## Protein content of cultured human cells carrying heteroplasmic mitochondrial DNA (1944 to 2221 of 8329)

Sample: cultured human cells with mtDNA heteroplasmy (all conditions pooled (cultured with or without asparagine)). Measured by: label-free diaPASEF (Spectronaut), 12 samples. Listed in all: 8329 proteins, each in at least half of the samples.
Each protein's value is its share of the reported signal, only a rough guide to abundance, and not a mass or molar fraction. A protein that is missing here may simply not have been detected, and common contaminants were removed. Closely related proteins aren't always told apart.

| Symbol | Accession | Description | Share (ppm) |
| --- | --- | --- | --- |
| APEH | P13798 | Acylamino-acid-releasing enzyme | 89 |
| PDXDC1 | Q6P996 | Pyridoxal-dependent decarboxylase domain-containing protein 1 | 89 |
| WDR3 | Q9UNX4 | WD repeat-containing protein 3 | 89 |
| SARS2 | Q9NP81 | Serine--tRNA ligase, mitochondrial | 89 |
| PTPRF | P10586 | Receptor-type tyrosine-protein phosphatase F | 89 |
| RFC2 | P35250 | Replication factor C subunit 2 | 89 |
| CDKN2AIPNL | Q96HQ2 | CDKN2AIP N-terminal-like protein | 89 |
| THOC6 | Q86W42 | THO complex subunit 6 | 89 |
| B7Z532 | B7Z532 | 60 kDa heat shock protein, mitochondrial | 89 |
| ACSL1 | P33121 | Long-chain-fatty-acid--CoA ligase 1 | 89 |
| AGRN | O00468 | Agrin | 89 |
| MUT | A0A2S1PH20 | Methylmalonyl-CoA mutase, mitochondrial | 89 |
| GYS1 | P13807 | Glycogen [starch] synthase, muscle | 89 |
| ELMOD2 | Q8IZ81 | ELMO domain-containing protein 2 | 89 |
| APOO | Q9BUR5 | MICOS complex subunit MIC26 | 89 |
| OS9 | Q13438 | Protein OS-9 | 89 |
| YARS2 | Q9Y2Z4 | Tyrosine--tRNA ligase, mitochondrial | 88 |
| MRPL44 | Q9H9J2 | Large ribosomal subunit protein mL44 | 88 |
| MRPS10 | P82664 | Small ribosomal subunit protein uS10m | 88 |
| LAS1L | Q9Y4W2 | Ribosomal biogenesis protein LAS1L | 88 |
| MYO5A | Q9Y4I1 | Unconventional myosin-Va | 88 |
| TRAM2 | Q15035 | Translocating chain-associated membrane protein 2 | 88 |
| RALB | P11234 | Ras-related protein Ral-B | 88 |
| TPX2 | Q9ULW0 | Targeting protein for Xklp2 | 88 |
| ZC3HC1 | Q86WB0 | Zinc finger C3HC-type protein 1 | 88 |
| TXN2 | Q99757 | Thioredoxin, mitochondrial | 88 |
| MAGED2 | Q9UNF1 | Melanoma-associated antigen D2 | 88 |
| NDUFS2 | O75306 | NADH dehydrogenase [ubiquinone] iron-sulfur protein 2, mitochondrial | 88 |
| RACGAP1 | Q9H0H5 | Rac GTPase-activating protein 1 | 88 |
| TBL2 | Q9Y4P3 | Transducin beta-like protein 2 | 87 |
| TRIO | O75962 | Triple functional domain protein | 87 |
| NUP58 | Q9BVL2 | Nucleoporin p58/p45 | 87 |
| TACC1 | O75410 | Transforming acidic coiled-coil-containing protein 1 | 87 |
| MRPL55 | Q7Z7F7 | Large ribosomal subunit protein mL55 | 87 |
| COX6B1 | P14854 | Cytochrome c oxidase subunit 6B1 | 87 |
| CRYZ | Q08257 | Quinone oxidoreductase | 87 |
| RAB5A | P20339 | Ras-related protein Rab-5A | 87 |
| RBM25 | P49756 | RNA-binding protein 25 | 87 |
| GLRX5 | Q86SX6 | Glutaredoxin-related protein 5, mitochondrial | 87 |
| ZC3H4 | Q9UPT8 | Zinc finger CCCH domain-containing protein 4 | 87 |
| GTF2F1 | P35269 | General transcription factor IIF subunit 1 | 86 |
| DDX54 | Q8TDD1 | ATP-dependent RNA helicase DDX54 | 86 |
| UGCG | Q16739 | Ceramide glucosyltransferase | 86 |
| PCMT1 | P22061 | Protein-L-isoaspartate(D-aspartate) O-methyltransferase | 86 |
| ELOVL1 | Q9BW60 | Very long chain fatty acid elongase 1 | 86 |
| DERL2 | Q9GZP9 | Derlin-2 | 86 |
| JAK1 | P23458 | Tyrosine-protein kinase JAK1 | 86 |
| NAE1 | Q13564 | NEDD8-activating enzyme E1 regulatory subunit | 86 |
| MCFD2 | Q8NI22 | Multiple coagulation factor deficiency protein 2 | 86 |
| TMEM115 | Q12893 | Transmembrane protein 115 | 86 |
| PAPSS2 | O95340 | Bifunctional 3'-phosphoadenosine 5'-phosphosulfate synthase 2 | 86 |
| SART3 | A0A499FI31 | Spliceosome associated factor 3, U4/U6 recycling protein | 86 |
| TBC1D15 | Q8TC07 | TBC1 domain family member 15 | 86 |
| ARL8B | Q9NVJ2 | ADP-ribosylation factor-like protein 8B | 86 |
| RAB1B | Q6FIG4 | RAB1B protein | 86 |
| DHCR24 | Q15392 | Delta(24)-sterol reductase | 86 |
| ABCB7 | O75027 | Iron-sulfur clusters transporter ABCB7, mitochondrial | 86 |
| ACTL6A | O96019 | Actin-like protein 6A | 86 |
| MRPL41 | Q8IXM3 | Large ribosomal subunit protein mL41 | 86 |
| BPNT2 | Q9NX62 | Golgi-resident adenosine 3',5'-bisphosphate 3'-phosphatase | 86 |
| LAMB2 | P55268 | Laminin subunit beta-2 | 86 |
| RECQL | P46063 | ATP-dependent DNA helicase Q1 | 86 |
| X5CMH5 | X5CMH5 | ABC-type antigen peptide transporter | 86 |
| EXOSC5 | Q9NQT4 | Exosome complex component RRP46 | 85 |
| KDM3B | Q7LBC6 | Lysine-specific demethylase 3B | 85 |
| RAB13 | P51153 | Ras-related protein Rab-13 | 85 |
| SREK1 | Q8WXA9 | Splicing regulatory glutamine/lysine-rich protein 1 | 85 |
| TOMM5 | Q8N4H5 | Mitochondrial import receptor subunit TOM5 homolog | 85 |
| TOP2A | P11388 | DNA topoisomerase 2-alpha | 85 |
| ATP2C1 | P98194 | Calcium-transporting ATPase type 2C member 1 | 85 |
| ra-a47 | Q9NPA9 | Rheumatoid arthritis-related antigen RA-A47 | 85 |
| TPD52L1 | Q16890 | Tumor protein D53 | 85 |
| LARP7 | Q4G0J3 | La-related protein 7 | 85 |
| NCAPD2 | Q15021 | Condensin complex subunit 1 | 85 |
| VTI1B | Q9UEU0 | Vesicle transport through interaction with t-SNAREs homolog 1B | 85 |
| SYMPK | Q92797 | Symplekin | 85 |
| GATAD2B | Q8WXI9 | Transcriptional repressor p66-beta | 85 |
| ACTR1B | P42025 | Beta-centractin | 85 |
| ERGIC1 | Q969X5 | Endoplasmic reticulum-Golgi intermediate compartment protein 1 | 84 |
| MRPS23 | Q9Y3D9 | Small ribosomal subunit protein mS23 | 84 |
| YTHDF3 | Q7Z739 | YTH domain-containing family protein 3 | 84 |
| CDK1 | P06493 | Cyclin-dependent kinase 1 | 84 |
| EXOG | Q9Y2C4 | Nuclease EXOG, mitochondrial | 84 |
| IWS1 | Q96ST2 | Protein IWS1 homolog | 84 |
| E5KLM1 | E5KLM1 | Dynamin-like 120 kDa protein, mitochondrial | 84 |
| UFSP2 | Q9NUQ7 | Ufm1-specific protease 2 | 84 |
| UTP18 | Q9Y5J1 | U3 small nucleolar RNA-associated protein 18 homolog | 84 |
| INTS6 | Q9UL03 | Integrator complex subunit 6 | 84 |
| CD109 | Q6YHK3 | CD109 antigen | 84 |
| CLIC6 | Q96NY7 | Chloride intracellular channel protein 6 | 84 |
| SMC4 | Q9NTJ3 | Structural maintenance of chromosomes protein 4 | 84 |
| EXOC1 | Q9NV70 | Exocyst complex component 1 | 84 |
| TIMM9 | Q9Y5J7 | Mitochondrial import inner membrane translocase subunit Tim9 | 84 |
| IDH1 | O75874 | Isocitrate dehydrogenase [NADP] cytoplasmic | 84 |
| SUMF1 | Q8NBK3 | Formylglycine-generating enzyme | 83 |
| TFAM | Q00059 | Transcription factor A, mitochondrial | 83 |
| ITM2B | Q9Y287 | Integral membrane protein 2B | 83 |
| KIF23 | A0A7I2V5Y5 | Kinesin-like protein | 83 |
| B3KW67 | B3KW67 | cDNA FLJ42347 fis, clone UTERU2003399, highly similar to Actin, gamma-enteric smooth muscle | 83 |
| UCHL3 | P15374 | Ubiquitin carboxyl-terminal hydrolase isozyme L3 | 83 |
| AGPAT5 | Q9NUQ2 | 1-acyl-sn-glycerol-3-phosphate acyltransferase epsilon | 83 |
| DNAJB6 | O75190 | DnaJ homolog subfamily B member 6 | 83 |
| UNC45A | Q9H3U1 | Protein unc-45 homolog A | 83 |
| SKIC8 | Q9GZS3 | Superkiller complex protein 8 | 83 |
| TP53BP2 | Q13625 | Apoptosis-stimulating of p53 protein 2 | 83 |
| RAB35 | Q15286 | Ras-related protein Rab-35 | 83 |
| RHOT2 | Q8IXI1 | Mitochondrial Rho GTPase 2 | 83 |
| PLD3 | Q8IV08 | 5'-3' exonuclease PLD3 | 83 |
| PSMD14 | O00487 | 26S proteasome non-ATPase regulatory subunit 14 | 82 |
| SLC1A5 | Q15758 | Neutral amino acid transporter B(0) | 82 |
| LSM8 | O95777 | U6 snRNA-associated Sm-like protein LSm8 | 82 |
| CDK2 | P24941 | Cyclin-dependent kinase 2 | 82 |
| ITGA4 | P13612 | Integrin alpha-4 | 82 |
| BAD | Q92934 | Bcl2-associated agonist of cell death | 82 |
| NCAPG | Q9BPX3 | Condensin complex subunit 3 | 82 |
| SUPT6H | Q7KZ85 | Transcription elongation factor SPT6 | 82 |
| POLR2H | P52434 | DNA-directed RNA polymerases I, II, and III subunit RPABC3 | 82 |
| EHD3 | Q9NZN3 | EH domain-containing protein 3 | 82 |
| NELFA | Q9H3P2 | Negative elongation factor A | 82 |
| DMD | P11532 | Dystrophin | 82 |
| GPC4 | O75487 | Glypican-4 | 82 |
| SPNS1 | Q9H2V7 | Protein spinster homolog 1 | 82 |
| NPC1 | A0A0A8JCD0 | Niemann-Pick C1 protein | 82 |
| MAGT1 | Q9H0U3 | Dolichyl-diphosphooligosaccharide--protein glycosyltransferase subunit MAGT1 | 82 |
| ALG2 | Q9H553 | Alpha-1,3/1,6-mannosyltransferase ALG2 | 81 |
| PAK2 | Q13177 | Serine/threonine-protein kinase PAK 2 | 81 |
| SGTA | O43765 | Small glutamine-rich tetratricopeptide repeat-containing protein alpha | 81 |
| C6orf11 | B0UZZ8 | Chromosome 6 open reading frame 11 | 81 |
| NHP2 | Q9NX24 | H/ACA ribonucleoprotein complex subunit 2 | 81 |
| ANKFY1 | Q9P2R3 | Rabankyrin-5 | 81 |
| NOP16 | Q9Y3C1 | Nucleolar protein 16 | 81 |
| UBQLN1 | Q9UMX0 | Ubiquilin-1 | 81 |
| RAB27A | P51159 | Ras-related protein Rab-27A | 81 |
| SEPTIN8 | Q92599 | Septin-8 | 81 |
| DBT | P11182 | Lipoamide acyltransferase component of branched-chain alpha-keto acid dehydrogenase complex, mitochondrial | 81 |
| MOB1B/MOB1A | Q7L9L4 | MOB kinase activator 1B | 81 |
| UMPS | P11172 | Uridine 5'-monophosphate synthase | 81 |
| FADS2 | O95864 | Acyl-CoA 6-desaturase | 81 |
| POLR2E | P19388 | DNA-directed RNA polymerases I, II, and III subunit RPABC1 | 81 |
| ACOT7 | O00154 | Cytosolic acyl coenzyme A thioester hydrolase | 81 |
| ZC3H11A | O75152 | Zinc finger CCCH domain-containing protein 11A | 81 |
| NOP9 | Q86U38 | Nucleolar protein 9 | 81 |
| SLC25A12 | O75746 | Electrogenic aspartate/glutamate antiporter SLC25A12, mitochondrial | 80 |
| EXOSC3 | Q9NQT5 | Exosome complex component RRP40 | 80 |
| ATP13A1 | Q9HD20 | Endoplasmic reticulum transmembrane helix translocase | 80 |
| MOSPD2 | Q8NHP6 | Motile sperm domain-containing protein 2 | 80 |
| PWP2 | Q15269 | Periodic tryptophan protein 2 homolog | 80 |
| TIMP3 | P35625 | Metalloproteinase inhibitor 3 | 80 |
| CSNK1D | P48730 | Casein kinase I isoform delta | 80 |
| GRWD1 | Q9BQ67 | Glutamate-rich WD repeat-containing protein 1 | 80 |
| LAMTOR2 | Q9Y2Q5 | Ragulator complex protein LAMTOR2 | 80 |
| ACADSB | P45954 | Short/branched chain specific acyl-CoA dehydrogenase, mitochondrial | 80 |
| AARS2 | Q5JTZ9 | Alanine--tRNA ligase, mitochondrial | 80 |
| TCEA1 | P23193 | Transcription elongation factor A protein 1 | 80 |
| PKN1 | Q16512 | Serine/threonine-protein kinase N1 | 80 |
| YY1 | P25490 | Transcriptional repressor protein YY1 | 80 |
| TBL1XR1 | Q9BZK7 | F-box-like/WD repeat-containing protein TBL1XR1 | 80 |
| AP3B1 | O00203 | AP-3 complex subunit beta-1 | 80 |
| DHX16 | O60231 | Pre-mRNA-splicing factor ATP-dependent RNA helicase DHX16 | 80 |
| NOC2L | Q9Y3T9 | Nucleolar complex protein 2 homolog | 80 |
| TCIRG1 | Q13488 | V-type proton ATPase 116 kDa subunit a 3 | 80 |
| PLCB3 | Q01970 | 1-phosphatidylinositol 4,5-bisphosphate phosphodiesterase beta-3 | 80 |
| FUCA2 | Q9BTY2 | Plasma alpha-L-fucosidase | 80 |
| SDC1 | P18827 | Syndecan-1 | 80 |
| DDX28 | Q9NUL7 | Probable ATP-dependent RNA helicase DDX28 | 79 |
| CRKL | P46109 | Crk-like protein | 79 |
| EPS8 | Q12929 | Epidermal growth factor receptor kinase substrate 8 | 79 |
| SPAG9 | O60271 | C-Jun-amino-terminal kinase-interacting protein 4 | 79 |
| CWC15 | Q9P013 | Spliceosome-associated protein CWC15 homolog | 79 |
| COX20 | Q5RI15 | Cytochrome c oxidase assembly protein COX20, mitochondrial | 79 |
| SELENOF | O60613 | Selenoprotein F | 79 |
| POLR1E | Q9GZS1 | DNA-directed RNA polymerase I subunit RPA49 | 79 |
| RBM5 | P52756 | RNA-binding protein 5 | 79 |
| EMC4 | Q5J8M3 | ER membrane protein complex subunit 4 | 79 |
| MSMO1 | Q15800 | Methylsterol monooxygenase 1 | 79 |
| Q9HBB9 | Q9HBB9 | HC56 | 79 |
| CHLSN | Q9BRJ6 | Protein cholesin | 79 |
| NAPG | Q99747 | Gamma-soluble NSF attachment protein | 79 |
| PANX1 | Q96RD7 | Pannexin-1 | 79 |
| BTF3 | P20290 | Transcription factor BTF3 | 79 |
| PPP1R7 | Q15435 | Protein phosphatase 1 regulatory subunit 7 | 79 |
| RBBP7 | Q16576 | Histone-binding protein RBBP7 | 79 |
| EXOSC2 | Q13868 | Exosome complex component RRP4 | 78 |
| ARPC5 | O15511 | Actin-related protein 2/3 complex subunit 5 | 78 |
| AGK | Q53H12 | Acylglycerol kinase, mitochondrial | 78 |
| PDE1C | Q14123 | Dual specificity calcium/calmodulin-dependent 3',5'-cyclic nucleotide phosphodiesterase 1C | 78 |
| CIAPIN1 | Q6FI81 | Anamorsin | 78 |
| PHC3 | Q8NDX5 | Polyhomeotic-like protein 3 | 78 |
| SLU7 | O95391 | Pre-mRNA-splicing factor SLU7 | 78 |
| JPH2 | Q9BR39 | Junctophilin-2 | 78 |
| IDE | A0A3B3ISG5 | Insulin degrading enzyme | 78 |
| TOMM20 | Q15388 | Mitochondrial import receptor subunit TOM20 homolog | 78 |
| ISOC2 | Q96AB3 | Isochorismatase domain-containing protein 2 | 78 |
| MFN2 | O95140 | Mitofusin-2 | 78 |
| RHOC | P08134 | Rho-related GTP-binding protein RhoC | 78 |
| BAG6 | P46379 | Large proline-rich protein BAG6 | 78 |
| ECE1 | P42892 | Endothelin-converting enzyme 1 | 78 |
| DCTN4 | Q9UJW0 | Dynactin subunit 4 | 78 |
| CALB2 | P22676 | Calretinin | 78 |
| ARAP1 | Q96P48 | Arf-GAP with Rho-GAP domain, ANK repeat and PH domain-containing protein 1 | 78 |
| BCAT2 | O15382 | Branched-chain-amino-acid aminotransferase, mitochondrial | 78 |
| PIEZO1 | Q92508 | Piezo-type mechanosensitive ion channel component 1 | 78 |
| PRPS1 | P60891 | Ribose-phosphate pyrophosphokinase 1 | 78 |
| ADD1 | P35611 | Alpha-adducin | 78 |
| GMPS | P49915 | GMP synthase [glutamine-hydrolyzing] | 78 |
| CLPTM1 | O96005 | Putative lipid scramblase CLPTM1 | 78 |
| GALNT7 | Q86SF2 | N-acetylgalactosaminyltransferase 7 | 78 |
| NEGR1 | Q7Z3B1 | Neuronal growth regulator 1 | 78 |
| LACTB | P83111 | Serine beta-lactamase-like protein LACTB, mitochondrial | 78 |
| UQCR10 | Q9UDW1 | Cytochrome b-c1 complex subunit 9 | 77 |
| MFF | Q9GZY8 | Mitochondrial fission factor | 77 |
| DNAAF5 | Q86Y56 | Dynein axonemal assembly factor 5 | 77 |
| RUFY1 | Q96T51 | RUN and FYVE domain-containing protein 1 | 77 |
| TRIOBP | Q9H2D6 | TRIO and F-actin-binding protein | 77 |
| STUB1 | Q9UNE7 | E3 ubiquitin-protein ligase CHIP | 77 |
| CTPS1 | P17812 | CTP synthase 1 | 77 |
| SRP19 | P09132 | Signal recognition particle 19 kDa protein | 77 |
| MRPL10 | Q7Z7H8 | Large ribosomal subunit protein uL10m | 77 |
| PRPF3 | O43395 | U4/U6 small nuclear ribonucleoprotein Prp3 | 77 |
| PKP4 | Q99569 | Plakophilin-4 | 77 |
| GTF2F2 | P13984 | General transcription factor IIF subunit 2 | 77 |
| TNFRSF10B | O14763 | Tumor necrosis factor receptor superfamily member 10B | 77 |
| MYCBP | Q99417 | c-Myc-binding protein | 77 |
| SNTB1 | Q13884 | Beta-1-syntrophin | 77 |
| ANKRD17 | O75179 | Ankyrin repeat domain-containing protein 17 | 77 |
| NFU1 | Q9UMS0 | NFU1 iron-sulfur cluster scaffold homolog, mitochondrial | 77 |
| RARS2 | Q5T160 | Probable arginine--tRNA ligase, mitochondrial | 77 |
| MAD1L1 | Q9Y6D9 | Mitotic spindle assembly checkpoint protein MAD1 | 77 |
| MME | P08473 | Neprilysin | 77 |
| NAMPT | P43490 | Nicotinamide phosphoribosyltransferase | 77 |
| TOMM34 | Q15785 | Mitochondrial import receptor subunit TOM34 | 77 |
| BRK1 | Q8WUW1 | Protein BRICK1 | 77 |
| ARFIP1 | P53367 | Arfaptin-1 | 77 |
| RIC8A | Q9NPQ8 | Chaperone Ric-8A | 77 |
| COL11A1 | P12107 | Collagen alpha-1(XI) chain | 77 |
| CUL1 | Q13616 | Cullin-1 | 77 |
| NSA2 | O95478 | Ribosome biogenesis protein NSA2 homolog | 77 |
| PPP1CC | P36873 | Serine/threonine-protein phosphatase PP1-gamma catalytic subunit | 77 |
| CERS2 | Q96G23 | Ceramide synthase 2 | 76 |
| ANKRD13A | Q8IZ07 | Ankyrin repeat domain-containing protein 13A | 76 |
| PSMB6 | P28072 | Proteasome subunit beta type-6 | 76 |
| TXLNA | P40222 | Alpha-taxilin | 76 |
| GPATCH2L | Q9NWQ4 | G patch domain-containing protein 2-like | 76 |
| GOSR1 | O95249 | Golgi SNAP receptor complex member 1 | 76 |
| ITGA11 | Q9UKX5 | Integrin alpha-11 | 76 |
| LIG3 | P49916 | DNA ligase 3 | 76 |
| COL12A1 | Q99715 | Collagen alpha-1(XII) chain | 76 |
| JPT2 | Q9H910 | Jupiter microtubule associated homolog 2 | 76 |
| EPS15 | P42566 | Epidermal growth factor receptor substrate 15 | 76 |
| TRAM1 | Q15629 | Translocating chain-associated membrane protein 1 | 76 |
| MRPL28 | Q13084 | Large ribosomal subunit protein bL28m | 76 |
| FAHD2A | Q96GK7 | Oxaloacetate tautomerase FAHD2A, mitochondrial | 76 |
| TXNL4A | P83876 | Thioredoxin-like protein 4A | 76 |
| CACNA2D1 | P54289 | Voltage-dependent calcium channel subunit alpha-2/delta-1 | 76 |
| DNAJC19 | Q96DA6 | Mitochondrial import inner membrane translocase subunit TIM14 | 76 |
| C11orf68 | Q9H3H3 | UPF0696 protein C11orf68 | 76 |
| DGKA | P23743 | Diacylglycerol kinase alpha | 75 |
| FAF1 | Q9UNN5 | FAS-associated factor 1 | 75 |
| ATP6V1B1 | P15313 | V-type proton ATPase subunit B, kidney isoform | 75 |
| PPFIA1 | Q13136 | Liprin-alpha-1 | 75 |
| FAS | P25445 | Tumor necrosis factor receptor superfamily member 6 | 75 |
| POGLUT2 | Q6UW63 | Protein O-glucosyltransferase 2 | 75 |
| GNA12 | Q03113 | Guanine nucleotide-binding protein subunit alpha-12 | 75 |
| POFUT1 | Q9H488 | GDP-fucose protein O-fucosyltransferase 1 | 75 |
| F11R | Q9Y624 | Junctional adhesion molecule A | 75 |
| MDN1 | Q9NU22 | Midasin | 75 |
| VASN | Q6EMK4 | Vasorin | 75 |
| MVB12A | Q96EY5 | Multivesicular body subunit 12A | 75 |
| LMAN2L | Q9H0V9 | VIP36-like protein | 75 |
| KIAA1609 | D3DUL8 | KIAA1609 protein, isoform CRA_a | 75 |
| DIAPH1 | O60610 | Protein diaphanous homolog 1 | 75 |
| SUPT5H | O00267 | Transcription elongation factor SPT5 | 75 |
| VAMP7 | P51809 | Vesicle-associated membrane protein 7 | 75 |
| GFM2 | Q969S9 | Ribosome-releasing factor 2, mitochondrial | 74 |
| C11orf98 | E9PRG8 | Uncharacterized protein C11orf98 | 74 |
| GPKOW | Q92917 | G-patch domain and KOW motifs-containing protein | 74 |
| ARHGEF1 | Q92888 | Rho guanine nucleotide exchange factor 1 | 74 |
| TOMM7 | Q9P0U1 | Mitochondrial import receptor subunit TOM7 homolog | 74 |